I79_018369 (Major vault protein) in Cricetulus griseus

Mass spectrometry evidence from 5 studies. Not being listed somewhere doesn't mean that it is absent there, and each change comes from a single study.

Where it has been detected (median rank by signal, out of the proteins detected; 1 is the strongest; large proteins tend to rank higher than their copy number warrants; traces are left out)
- CHO-K1 cells; rank 540 of 3700 (4 studies, 320 to 1200)
- CHO-K1GS cells; rank 2300 of 4700 (1 study)

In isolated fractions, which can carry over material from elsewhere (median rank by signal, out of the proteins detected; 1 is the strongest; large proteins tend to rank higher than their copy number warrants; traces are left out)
- CHO cells, subcellular fractions pooled; rank 200 of 4600 (1 study)